== nfo (Probable endonuclease 4), Proteus mirabilis ==

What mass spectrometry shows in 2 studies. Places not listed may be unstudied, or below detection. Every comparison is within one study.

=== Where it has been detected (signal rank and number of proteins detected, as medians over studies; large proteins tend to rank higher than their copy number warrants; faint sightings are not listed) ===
- biofilm (Proteus mirabilis with Escherichia coli with Enterococcus faecalis) — #1100 of 5700 (1 study)
- biofilm (Proteus mirabilis with Escherichia coli) — #1100 of 5300 (1 study)
- biofilm (Proteus mirabilis with Enterococcus faecalis) — #1100 of 5000 (1 study)
- cultured cells — #920 of 1700 (1 study)